FHA domain-containing protein (EGK_18602) in Macaca mulatta

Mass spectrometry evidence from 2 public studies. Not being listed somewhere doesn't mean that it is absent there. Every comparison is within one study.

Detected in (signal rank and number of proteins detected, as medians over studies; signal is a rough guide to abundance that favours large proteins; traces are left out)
  superior temporal gyrus [rank 1300 of 6000 (1 study)]
  hippocampus [rank 1300 of 5800 (1 study)]
  frontal pole [rank 1400 of 6000 (1 study)]
  supramarginal gyrus [rank 1500 of 6200 (1 study)]
  hypothalamus [rank 1900 of 6100 (1 study)]

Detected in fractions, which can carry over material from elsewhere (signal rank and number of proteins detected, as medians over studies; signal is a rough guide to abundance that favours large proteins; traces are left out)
  prefrontal cortex, heat-stable fraction [rank 270 of 1200 (1 study)]